CAR 4:1

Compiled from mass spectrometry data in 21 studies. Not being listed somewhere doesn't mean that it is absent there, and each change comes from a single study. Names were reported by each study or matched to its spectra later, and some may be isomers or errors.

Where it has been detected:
blood serum (Homo sapiens)	4 studies
skeletal muscle (Bos taurus)	2 studies
urine (Homo sapiens)	2 studies
liver (Mus musculus)	2 studies
blood serum (Rattus norvegicus)	2 studies
right ventricle (Rattus norvegicus)	2 studies
induced pluripotent stem cells (Homo sapiens)	1 study
pluripotent stem cells (Homo sapiens)	1 study
definitive endoderm (Homo sapiens)	1 study
anterior foregut endoderm (Homo sapiens)	1 study
lung progenitor cells (Homo sapiens)	1 study
blood plasma (Homo sapiens)	1 study
blood serum (Mus musculus)	1 study
heart (Mus musculus)	1 study
colon mucosa (Mus musculus)	1 study
blood serum (Oncorhynchus mykiss)	1 study
blood plasma (Rattus norvegicus)	1 study
liver (Rattus norvegicus)	1 study
cultured cells (Trypanosoma brucei brucei)	1 study

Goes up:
right ventricular free wall of adult male rats | SC144 vs vehicle, both in monocrotaline rats | 2.2× (n=10)

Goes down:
right ventricular free wall of adult male rats | monocrotaline with vehicle vs control | 1.6× (n=10)
cooked pectoralis profundus muscle of Black Angus cattle | pasture-finished vs grain-finished | 5.9× (n=18)